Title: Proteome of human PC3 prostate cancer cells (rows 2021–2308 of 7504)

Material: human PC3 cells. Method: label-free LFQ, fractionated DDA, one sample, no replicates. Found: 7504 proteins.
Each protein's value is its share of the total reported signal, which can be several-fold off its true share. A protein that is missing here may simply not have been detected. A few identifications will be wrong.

2021. MOB1A, MOB kinase activator 1A | 65 ppm
2022. MTOR, Serine/threonine-protein kinase mTOR | 65 ppm
2023. SDHB, Succinate dehydrogenase [ubiquinone] iron-sulfur subunit, mitochondrial | 65 ppm
2024. NOSIP, Nitric oxide synthase-interacting protein | 65 ppm
2025. UTP15, U3 small nucleolar RNA-associated protein 15 homolog | 65 ppm
2026. KLC2, Kinesin light chain 2 | 65 ppm
2027. ATP6V1G1, V-type proton ATPase subunit G 1 | 65 ppm
2028. LRRC20, Leucine-rich repeat-containing protein 20 | 65 ppm
2029. HINT2, Adenosine 5'-monophosphoramidase HINT2 | 65 ppm
2030. SHTN1, Shootin-1 | 64 ppm
2031. LSM2, U6 snRNA-associated Sm-like protein LSm2 | 64 ppm
2032. ERLIN2, Erlin-2 | 64 ppm
2033. MRPS7, Small ribosomal subunit protein uS7m | 64 ppm
2034. NOC4L, Nucleolar complex protein 4 homolog | 64 ppm
2035. CTDP1, RNA polymerase II subunit A C-terminal domain phosphatase | 64 ppm
2036. AP3M1, AP-3 complex subunit mu-1 | 64 ppm
2037. DPP4, Dipeptidyl peptidase 4 | 64 ppm
2038. FAM98A, Protein FAM98A | 64 ppm
2039. CUX1, Homeobox protein cut-like 1 | 64 ppm
2040. COX7A2, Cytochrome c oxidase subunit 7A2, mitochondrial | 64 ppm
2041. MEMO1, Protein MEMO1 | 64 ppm
2042. NCOA5, Nuclear receptor coactivator 5 | 64 ppm
2043. NFKB2, Nuclear factor NF-kappa-B p100 subunit | 64 ppm
2044. RFC2, Replication factor C subunit 2 | 64 ppm
2045. CLPX, ATP-dependent clpX-like chaperone, mitochondrial | 64 ppm
2046. PUM3, Pumilio homolog 3 | 64 ppm
2047. CSTF2, Cleavage stimulation factor subunit 2 | 64 ppm
2048. NKRF, NF-kappa-B-repressing factor | 64 ppm
2049. ACSS2, Acetyl-coenzyme A synthetase, cytoplasmic | 63 ppm
2050. CIRBP, Cold-inducible RNA-binding protein | 63 ppm
2051. CDK4, Cyclin-dependent kinase 4 | 63 ppm
2052. SLCO4A1, Solute carrier organic anion transporter family member 4A1 | 63 ppm
2053. DCAF13, DDB1- and CUL4-associated factor 13 | 63 ppm
2054. NIPSNAP1, Protein NipSnap homolog 1 | 63 ppm
2055. UQCRQ, Cytochrome b-c1 complex subunit 8 | 63 ppm
2056. UACA, Uveal autoantigen with coiled-coil domains and ankyrin repeats | 63 ppm
2057. TMED7, Transmembrane emp24 domain-containing protein 7 | 63 ppm
2058. MPHOSPH10, U3 small nucleolar ribonucleoprotein protein MPP10 | 63 ppm
2059. GOLGA2, Golgin subfamily A member 2 | 63 ppm
2060. ACTBL2, Beta-actin-like protein 2 | 63 ppm
2061. SAFB2, Scaffold attachment factor B2 | 63 ppm
2062. RSF1, Remodeling and spacing factor 1 | 63 ppm
2063. TBC1D5, TBC1 domain family member 5 | 63 ppm
2064. CTSA, Lysosomal protective protein | 63 ppm
2065. ZPR1, Zinc finger protein ZPR1 | 63 ppm
2066. PUM1, Pumilio homolog 1 | 63 ppm
2067. CSNK1A1/CSNK1A1L, Casein kinase I isoform alpha | 62 ppm
2068. NRP1, Neuropilin-1 | 62 ppm
2069. IQGAP3, Ras GTPase-activating-like protein IQGAP3 | 62 ppm
2070. DARS2, Aspartate--tRNA ligase, mitochondrial | 62 ppm
2071. PLPBP, Pyridoxal phosphate homeostasis protein | 62 ppm
2072. GNS, N-acetylglucosamine-6-sulfatase | 62 ppm
2073. ASAH1, ceramidase | 62 ppm
2074. HLA-C, HLA class I histocompatibility antigen, C alpha chain | 62 ppm
2075. CBX5, Chromobox protein homolog 5 | 62 ppm
2076. MRPL37, Large ribosomal subunit protein mL37 | 62 ppm
2077. RAD50, DNA repair protein RAD50 | 62 ppm
2078. ZC3H14, Zinc finger CCCH domain-containing protein 14 | 62 ppm
2079. ITPR1, Inositol 1,4,5-trisphosphate receptor | 62 ppm
2080. GCLM, Glutamate--cysteine ligase regulatory subunit | 62 ppm
2081. STX5, Syntaxin-5 | 62 ppm
2082. UQCR10, Cytochrome b-c1 complex subunit 9 | 62 ppm
2083. SGPL1, Sphingosine-1-phosphate lyase 1 | 62 ppm
2084. TKFC, Triokinase/FMN cyclase | 62 ppm
2085. AQR, RNA helicase aquarius | 62 ppm
2086. QTRT2, Queuine tRNA-ribosyltransferase accessory subunit 2 | 62 ppm
2087. ARFGAP2, ADP-ribosylation factor GTPase-activating protein 2 | 62 ppm
2088. MRPS27, Small ribosomal subunit protein mS27 | 61 ppm
2089. MXRA7, Matrix-remodeling-associated protein 7 | 61 ppm
2090. MAP1S, Microtubule-associated protein 1S | 61 ppm
2091. HMBS, Porphobilinogen deaminase | 61 ppm
2092. KIAA1033, KIAA1033 protein | 61 ppm
2093. STX7, Syntaxin-7 | 61 ppm
2094. DNTTIP2, Deoxynucleotidyltransferase terminal-interacting protein 2 | 61 ppm
2095. NIF3L1, NIF3-like protein 1 | 61 ppm
2096. TRIP10, Cdc42-interacting protein 4 | 61 ppm
2097. SYNJ2, Synaptojanin-2 | 61 ppm
2098. TSG101, Tumor susceptibility gene 101 protein | 61 ppm
2099. RABGAP1, Rab GTPase-activating protein 1 | 61 ppm
2100. TNPO2, Transportin-2 | 61 ppm
2101. MIA2, Melanoma inhibitory activity protein 2 | 61 ppm
2102. TMX2, Thioredoxin-related transmembrane protein 2 | 61 ppm
2103. H3BN98, 40S ribosomal protein S15a | 61 ppm
2104. LZIC, Protein LZIC | 61 ppm
2105. EWSR1, RNA-binding protein EWS | 61 ppm
2106. NT5E, 5'-nucleotidase | 61 ppm
2107. CHAMP1, Chromosome alignment-maintaining phosphoprotein 1 | 61 ppm
2108. NT5DC1, 5'-nucleotidase domain-containing protein 1 | 61 ppm
2109. COG2, Conserved oligomeric Golgi complex subunit 2 | 61 ppm
2110. NDUFB10, NADH dehydrogenase [ubiquinone] 1 beta subcomplex subunit 10 | 61 ppm
2111. AARS2, Alanine--tRNA ligase, mitochondrial | 60 ppm
2112. THEM6, Protein THEM6 | 60 ppm
2113. EIF2B5, Translation initiation factor eIF2B subunit epsilon | 60 ppm
2114. GSK3B, Glycogen synthase kinase-3 beta | 60 ppm
2115. PITHD1, PITH domain-containing protein 1 | 60 ppm
2116. C6orf11, WD repeat-containing protein 46 | 60 ppm
2117. RFC4, Replication factor C subunit 4 | 60 ppm
2118. PBXIP1, Pre-B-cell leukemia transcription factor-interacting protein 1 | 60 ppm
2119. SNX9, Sorting nexin-9 | 60 ppm
2120. STIM1, Stromal interaction molecule 1 | 60 ppm
2121. SNTB2, Beta-2-syntrophin | 60 ppm
2122. UTP4, U3 small nucleolar RNA-associated protein 4 homolog | 60 ppm
2123. RPS29, Small ribosomal subunit protein uS14 | 60 ppm
2124. ZNF598, E3 ubiquitin-protein ligase ZNF598 | 59 ppm
2125. AAMP, Angio-associated migratory cell protein | 59 ppm
2126. WBP2, WW domain binding protein 2 | 59 ppm
2127. PWP2, Periodic tryptophan protein 2 homolog | 59 ppm
2128. TCEAL3/TCEAL6, Transcription elongation factor A protein-like 3 | 59 ppm
2129. CELF1, CUGBP Elav-like family member 1 | 59 ppm
2130. SRRM1, Serine/arginine repetitive matrix protein 1 | 59 ppm
2131. ZC3H18, Zinc finger CCCH domain-containing protein 18 | 59 ppm
2132. CLASP2, CLIP-associating protein 1 | 59 ppm
2133. NIFK, MKI67 FHA domain-interacting nucleolar phosphoprotein | 59 ppm
2134. AMPD2, AMP deaminase 2 | 59 ppm
2135. COX6B1, Cytochrome c oxidase subunit 6B1 | 59 ppm
2136. DHX16, Pre-mRNA-splicing factor ATP-dependent RNA helicase DHX16 | 59 ppm
2137. FAM91A1, Protein FAM91A1 | 59 ppm
2138. FBP1, Fructose-1,6-bisphosphatase 1 | 59 ppm
2139. ISOC1, Isochorismatase domain-containing protein 1 | 59 ppm
2140. MARK2, Serine/threonine-protein kinase MARK2 | 59 ppm
2141. ATG7, Ubiquitin-like modifier-activating enzyme ATG7 | 59 ppm
2142. PYCR2, Pyrroline-5-carboxylate reductase 2 | 59 ppm
2143. ATP5MK, ATP synthase F(0) complex subunit k, mitochondrial | 59 ppm
2144. MRPS34, Small ribosomal subunit protein mS34 | 59 ppm
2145. RTN1, Reticulon-1 | 59 ppm
2146. DCAF1, DDB1- and CUL4-associated factor 1 | 59 ppm
2147. RDH14, Retinol dehydrogenase 14 | 58 ppm
2148. COPS6, COP9 signalosome complex subunit 6 | 58 ppm
2149. MYO18A, Unconventional myosin-XVIIIa | 58 ppm
2150. K4EN11, GAPDH | 58 ppm
2151. NOB1, RNA-binding protein NOB1 | 58 ppm
2152. FAM3C, Protein FAM3C | 58 ppm
2153. ALDH4A1, Delta-1-pyrroline-5-carboxylate dehydrogenase, mitochondrial | 58 ppm
2154. WBP11, WW domain-binding protein 11 | 58 ppm
2155. AGO2, Protein argonaute-2 | 58 ppm
2156. SLC4A2, Anion exchange protein 2 | 58 ppm
2157. SEC62, Translocation protein SEC62 | 58 ppm
2158. ATP6V0D1, V-type proton ATPase subunit d 1 | 58 ppm
2159. MCMBP, Mini-chromosome maintenance complex-binding protein | 58 ppm
2160. AAK1, AP2-associated protein kinase 1 | 58 ppm
2161. CUL4A, Cullin-4A | 58 ppm
2162. QKI, KH domain-containing RNA-binding protein QKI | 58 ppm
2163. OS9, Protein OS-9 | 58 ppm
2164. BCAR3, Breast cancer anti-estrogen resistance protein 3 | 58 ppm
2165. RBM12B, RNA-binding protein 12B | 58 ppm
2166. MPST, 3-mercaptopyruvate sulfurtransferase | 58 ppm
2167. ADI1, Acireductone dioxygenase | 58 ppm
2168. OTUD6B, Deubiquitinase OTUD6B | 58 ppm
2169. LSM12, Protein LSM12 | 57 ppm
2170. INTS3, Integrator complex subunit 3 | 57 ppm
2171. PIN4, Peptidyl-prolyl cis-trans isomerase NIMA-interacting 4 | 57 ppm
2172. HSP90AB4P, Putative heat shock protein HSP 90-beta 4 | 57 ppm
2173. GPAM, Glycerol-3-phosphate acyltransferase 1, mitochondrial | 57 ppm
2174. LSM4, U6 snRNA-associated Sm-like protein LSm4 | 57 ppm
2175. GNA13, Guanine nucleotide-binding protein subunit alpha-13 | 57 ppm
2176. PLAT, Tissue-type plasminogen activator | 57 ppm
2177. INTS1, Integrator complex subunit 1 | 57 ppm
2178. PNKP, Bifunctional polynucleotide phosphatase/kinase | 57 ppm
2179. OSBPL8, Oxysterol-binding protein-related protein 8 | 57 ppm
2180. VPS18, Vacuolar protein sorting-associated protein 18 homolog | 57 ppm
2181. TUBGCP2, Gamma-tubulin complex component 2 | 57 ppm
2182. SF3B4, Splicing factor 3B subunit 4 | 57 ppm
2183. B4DXB9, Serine--tRNA ligase, mitochondrial | 57 ppm
2184. CIAPIN1, Anamorsin | 57 ppm
2185. MRPS9, Small ribosomal subunit protein uS9m | 57 ppm
2186. POLD1, DNA polymerase delta catalytic subunit | 57 ppm
2187. PREB, Guanine nucleotide-exchange factor SEC12 | 57 ppm
2188. NUMB, Protein numb homolog | 57 ppm
2189. DDX41, Probable ATP-dependent RNA helicase DDX41 | 56 ppm
2190. PACSIN3, Protein kinase C and casein kinase substrate in neurons protein 3 | 56 ppm
2191. GAK, Cyclin-G-associated kinase | 56 ppm
2192. IRF2BPL, Probable E3 ubiquitin-protein ligase IRF2BPL | 56 ppm
2193. PRP4K, Serine/threonine-protein kinase PRP4 homolog | 56 ppm
2194. TEX264, Testis-expressed protein 264 | 56 ppm
2195. B4DQ92, Hematopoietic lineage cell-specific protein | 56 ppm
2196. APOBEC3F, single-stranded DNA cytosine deaminase | 56 ppm
2197. SASH1, SAM and SH3 domain-containing protein 1 | 56 ppm
2198. MYO1D, Unconventional myosin-Id | 56 ppm
2199. LRRC40, Leucine-rich repeat-containing protein 40 | 56 ppm
2200. AP2S1, AP-2 complex subunit sigma | 56 ppm
2201. PDP1, [Pyruvate dehydrogenase [acetyl-transferring]]-phosphatase 1, mitochondrial | 56 ppm
2202. SLC1A5, Neutral amino acid transporter B(0) | 56 ppm
2203. CSTF2T, Cleavage stimulation factor subunit 2 tau variant | 56 ppm
2204. TUBB8, Tubulin beta-8 chain | 56 ppm
2205. EXOC5, Exocyst complex component 5 | 56 ppm
2206. DPM1, Dolichol-phosphate mannosyltransferase subunit 1 | 56 ppm
2207. KIAA0415, KIAA0415 gene product | 56 ppm
2208. TMEM263, Transmembrane protein 263 | 56 ppm
2209. SEC24A, Protein transport protein Sec24A | 56 ppm
2210. SMTN, Smoothelin | 55 ppm
2211. EFL1, Elongation factor-like GTPase 1 | 55 ppm
2212. NDUFA13, NADH dehydrogenase [ubiquinone] 1 alpha subcomplex subunit 13 | 55 ppm
2213. STXBP3, Syntaxin-binding protein 3 | 55 ppm
2214. CDC42BPB, Serine/threonine-protein kinase MRCK beta | 55 ppm
2215. KRT81, Keratin, type II cuticular Hb1 | 55 ppm
2216. TFB2M, Dimethyladenosine transferase 2, mitochondrial | 55 ppm
2217. OXCT1, Succinyl-CoA:3-ketoacid coenzyme A transferase 1, mitochondrial | 55 ppm
2218. SCYL2, SCY1-like protein 2 | 55 ppm
2219. RFC5, Replication factor C subunit 5 | 55 ppm
2220. SNX5, Sorting nexin-5 | 55 ppm
2221. EMC2, ER membrane protein complex subunit 2 | 55 ppm
2222. STAT2, Signal transducer and activator of transcription 2 | 55 ppm
2223. UBA3, NEDD8-activating enzyme E1 catalytic subunit | 55 ppm
2224. ACAA2, 3-ketoacyl-CoA thiolase, mitochondrial | 55 ppm
2225. ACTG1, Actin, cytoplasmic 2 | 55 ppm
2226. ATG3, Ubiquitin-like-conjugating enzyme ATG3 | 55 ppm
2227. IDH3G, Isocitrate dehydrogenase [NAD] subunit gamma, mitochondrial | 55 ppm
2228. MTHFD2, Bifunctional methylenetetrahydrofolate dehydrogenase/cyclohydrolase, mitochondrial | 55 ppm
2229. PPP1R8, Nuclear inhibitor of protein phosphatase 1 | 55 ppm
2230. IMMT, MICOS complex subunit MIC60 | 55 ppm
2231. NUDCD3, NudC domain-containing protein 3 | 55 ppm
2232. TIMM10, Mitochondrial import inner membrane translocase subunit Tim10 | 55 ppm
2233. FKBP10, Peptidyl-prolyl cis-trans isomerase FKBP10 | 55 ppm
2234. TMEM33, Transmembrane protein 33 | 55 ppm
2235. DNAAF10, Dynein axonemal assembly factor 10 | 55 ppm
2236. VPS45, Vacuolar protein sorting-associated protein 45 | 55 ppm
2237. WDR5, WD repeat-containing protein 5 | 55 ppm
2238. SEC24B, Protein transport protein Sec24B | 55 ppm
2239. PCYT1A, Choline-phosphate cytidylyltransferase A | 55 ppm
2240. KPNA3, Importin subunit alpha-4 | 54 ppm
2241. SLC39A7, Zinc transporter SLC39A7 | 54 ppm
2242. BIRC6, Dual E2 ubiquitin-conjugating enzyme/E3 ubiquitin-protein ligase BIRC6 | 54 ppm
2243. ACY1, Aminoacylase-1 | 54 ppm
2244. RAB13, Ras-related protein Rab-13 | 54 ppm
2245. LTB4DH | 54 ppm
2246. LTN1, E3 ubiquitin-protein ligase listerin | 54 ppm
2247. HAGH, Hydroxyacylglutathione hydrolase, mitochondrial | 54 ppm
2248. BUB1B, Mitotic checkpoint serine/threonine-protein kinase BUB1 beta | 54 ppm
2249. ELOVL5, Very long chain fatty acid elongase 5 | 54 ppm
2250. NOL6, Nucleolar protein 6 | 54 ppm
2251. LRP1, Prolow-density lipoprotein receptor-related protein 1 | 54 ppm
2252. NFKB1, Nuclear factor NF-kappa-B p105 subunit | 54 ppm
2253. ALDH3A1, Aldehyde dehydrogenase, dimeric NADP-preferring | 54 ppm
2254. UBE2S, Ubiquitin-conjugating enzyme E2 S | 54 ppm
2255. TRRAP, Transformation/transcription domain associated protein | 54 ppm
2256. MSI2, RNA-binding protein Musashi homolog 2 | 54 ppm
2257. TOMM20, Mitochondrial import receptor subunit TOM20 homolog | 54 ppm
2258. SH3KBP1, SH3 domain-containing kinase-binding protein 1 | 54 ppm
2259. MON2, Protein MON2 homolog | 54 ppm
2260. PURB, Transcriptional regulator protein Pur-beta | 54 ppm
2261. PELO, Protein pelota homolog | 53 ppm
2262. PIK3R4, Phosphoinositide 3-kinase regulatory subunit 4 | 53 ppm
2263. POLR1G, DNA-directed RNA polymerase I subunit RPA34 | 53 ppm
2264. DCTN3, Dynactin subunit 3 | 53 ppm
2265. PPP1R2, PPP1R2 protein | 53 ppm
2266. PTGES2, Prostaglandin E synthase 2 | 53 ppm
2267. TBC1D23, TBC1 domain family member 23 | 53 ppm
2268. TBC1D15, TBC1 domain family member 15 | 53 ppm
2269. RABGGTA, Geranylgeranyl transferase type-2 subunit alpha | 53 ppm
2270. MAN2B1, Lysosomal alpha-mannosidase | 53 ppm
2271. LARS2, Leucine--tRNA ligase, mitochondrial | 53 ppm
2272. SRC, Proto-oncogene tyrosine-protein kinase Src | 53 ppm
2273. NUP188, Nucleoporin NUP188 | 53 ppm
2274. PSMB8, Proteasome subunit beta type-8 | 53 ppm
2275. TATDN1, Deoxyribonuclease TATDN1 | 53 ppm
2276. USP19, Ubiquitin carboxyl-terminal hydrolase | 53 ppm
2277. PPFIA1, Liprin-alpha-1 | 53 ppm
2278. STAM, Signal transducing adapter molecule 1 | 53 ppm
2279. CPT2, Carnitine O-palmitoyltransferase 2, mitochondrial | 53 ppm
2280. EXOC3, Exocyst complex component 3 | 52 ppm
2281. LIN7C, Protein lin-7 homolog C | 52 ppm
2282. AGFG1, Arf-GAP domain and FG repeat-containing protein 1 | 52 ppm
2283. POTEE, POTE ankyrin domain family member E | 52 ppm
2284. RNF20, E3 ubiquitin-protein ligase BRE1A | 52 ppm
2285. TMED4, Transmembrane emp24 domain-containing protein 4 | 52 ppm
2286. SNX27, Sorting nexin-27 | 52 ppm
2287. ARF6, ADP-ribosylation factor 6 | 52 ppm
2288. MTX2, Metaxin-2 | 52 ppm
2289. SNAP23, Synaptosomal-associated protein 23 | 52 ppm
2290. TMEM165, Putative divalent cation/proton antiporter TMEM165 | 52 ppm
2291. LAMA5, Laminin subunit alpha-5 | 52 ppm
2292. EIF4G3, Eukaryotic translation initiation factor 4 gamma 3 | 52 ppm
2293. AP3S1, AP-3 complex subunit sigma-1 | 52 ppm
2294. MLPH | 52 ppm
2295. MRPL38, Large ribosomal subunit protein mL38 | 52 ppm
2296. OGA, Protein O-GlcNAcase | 52 ppm
2297. CCS, Copper chaperone for superoxide dismutase | 52 ppm
2298. PKM2, Pyruvate kinase | 52 ppm
2299. PPP1R18, Phostensin | 52 ppm
2300. MIPEP, Mitochondrial intermediate peptidase | 52 ppm
2301. MRPL39, Large ribosomal subunit protein mL39 | 52 ppm
2302. ANAPC7, Anaphase-promoting complex subunit 7 | 52 ppm
2303. SVIL, Supervillin | 52 ppm
2304. DAZAP1/MEF2D fusion, DAZAP1/MEF2D fusion protein | 52 ppm
2305. GSTM2, Glutathione S-transferase Mu 2 | 52 ppm
2306. GOPC, Golgi-associated PDZ and coiled-coil motif-containing protein | 51 ppm
2307. THUMPD1, THUMP domain-containing protein 1 | 51 ppm
2308. MET, Hepatocyte growth factor receptor | 51 ppm